PRKAR2A – Protein kinase cAMP-dependent type II regulatory subunit alpha in Macaca fascicularis

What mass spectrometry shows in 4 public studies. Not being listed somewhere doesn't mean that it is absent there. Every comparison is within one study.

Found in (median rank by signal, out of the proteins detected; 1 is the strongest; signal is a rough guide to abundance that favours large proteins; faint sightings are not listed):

sperm | rank 37 of 1500 (1 study)
cerebral cortex | rank 940 of 5300 (1 study)
spinal cord | rank 1400 of 5200 (1 study)
liver | rank 1600 of 4300 (1 study)

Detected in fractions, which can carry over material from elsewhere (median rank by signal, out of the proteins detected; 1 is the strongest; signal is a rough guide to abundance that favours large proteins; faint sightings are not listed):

cerebral cortex, synaptosomes | rank 940 of 7900 (1 study)